AMN1 (Protein AMN1 homolog) in Homo sapiens

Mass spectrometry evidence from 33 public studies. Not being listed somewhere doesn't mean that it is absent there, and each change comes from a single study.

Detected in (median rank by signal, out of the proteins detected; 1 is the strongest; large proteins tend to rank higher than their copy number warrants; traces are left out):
* blastocyst  #270 of 5800 (1 study)
* germinal vesicle oocytes  #1200 of 6000 (1 study)
* 2-cell embryo  #2700 of 6100 (1 study)
* iPSC-derived dopaminergic neurons  #3400 of 8800 (1 study)
* sperm  #2800 of 5000 (4 studies, 1800 to 3200)
* cortical organoids  #3100 of 6100 (1 study)
* kidney endothelial cells  #4500 of 8500 (1 study)
* HUVEC  #4500 of 8500 (1 study)
* cardiac endothelial cells  #4600 of 8400 (1 study)
* lung endothelial cells  #4700 of 8500 (1 study)
* endothelial colony forming cells  #4600 of 8300 (1 study)
* temporal cortex  #3700 of 5300 (1 study)
* aortic endothelial cells  #4800 of 8600 (1 study)
* brain endothelial cells  #4900 of 8500 (1 study)
* OPM-2 cells  #4900 of 8100 (1 study)
* white matter  #4500 of 6900 (1 study)
* hippocampal graft (Homo sapiens with Mus musculus)  #4800 of 7600 (1 study)
* liver endothelial cells  #5100 of 8400 (1 study)
* LP-1 cells  #5000 of 8100 (1 study)
* MAST109 cells  #5300 of 8700 (1 study)
* blood outgrowth endothelial cells  #5300 of 8300 (1 study)
* KCNR cells  #5800 of 8700 (1 study)
* lymphoma cell lines  #6000 of 9100 (1 study)
* MCF7 cells  #5900 of 8900 (1 study)
* PANC-1 cells  #5800 of 8600 (1 study)
* SH-SY5Y cells  #6300 of 9400 (1 study)
* HCT116 cells  #6500 of 9700 (2 studies, 6100 to 6900)
* SNU-C5 cells (Homo sapiens with Escherichia coli)  #6300 of 9100 (1 study)

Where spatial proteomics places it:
* cytosol  NCI-H727 cells, HEK293 cells
* cytosol, including cytoskeleton  MCF7 cells

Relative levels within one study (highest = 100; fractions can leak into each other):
* TANOUE cells 100, BE-13 cells 92, PF-382 cells 91, KOPN-8 cells 85, down to KARPAS-45 cells 24

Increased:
* cortical organoids (IDMA medium) vs undifferentiated iPSCs — 10-week cortical organoids differentiated from human induced pluripotent stem cells vs human induced pluripotent stem cells (UCLiOO017-A-1 line) — quantified only in IDMA organoid (n=3)
* cortical organoids (BrainPhys medium) vs undifferentiated iPSCs — 10-week cortical organoids differentiated from human induced pluripotent stem cells vs human induced pluripotent stem cells (UCLiOO017-A-1 line) — quantified only in BrainPhys organoid (n=3)
* 5 µM FRB56 vs untreated — patient-derived GNS166 glioma stem cells cultured as adherent neural stem cell cultures — 1.6x (n=4)
* KRAS G12D vs wild-type KRAS expression — human HEK293 Flp-In T-REx cells with tetracycline-induced KRAS-APEX2 fusion — 2x (n=3)
* day 7 of neuronal differentiation vs undifferentiated iPSCs — human KOLF2.1J iPSCs differentiated into neurons in culture — 7.2x (n=5)
* day 10 of neuronal differentiation vs undifferentiated iPSCs — human KOLF2.1J iPSCs differentiated into neurons in culture — 8.2x (n=5)
* day 14 of neuronal differentiation vs undifferentiated iPSCs — human KOLF2.1J iPSCs differentiated into neurons in culture — 9.9x (n=5)
* day 21 of neuronal differentiation vs undifferentiated iPSCs — human KOLF2.1J iPSCs differentiated into neurons in culture — 11x (n=5)
* day 28 of neuronal differentiation vs undifferentiated iPSCs — human KOLF2.1J iPSCs differentiated into neurons in culture — 19x (n=5)
* differentiation for 10 days vs undifferentiated, wild type — human SH-SY5Y neuroblastoma cells — 1.6x (n=3)
* day 60 vs day 40 — intact dorsal forebrain-enriched telencephalic organoids grown from human H9 embryonic stem cells — 1.4x (n=3)

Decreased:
* CB039 (24 h) vs DMSO — human HCT-116 colon cancer cells — 1.6x (n=4)
* tamoxifen-resistant (TAMR) cells with 4-hydroxytamoxifen vs parental cells in normal medium — human MCF7 breast cancer cells — quantified only in parental (n=3)
* PRLX-93936 (500 nM, 10 h) vs DMSO — human PANC-1 pancreatic cancer cells — 1.8x (n=3)

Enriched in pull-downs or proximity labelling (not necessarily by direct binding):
* FLAG-STREP-Elongin-C/MYC-Elongin-B pull-down vs FLAG-STREP empty vector pull-down — anti-FLAG/STREP affinity purifications from human HEK293T cells — quantified only in Elongin-C bait (n=3)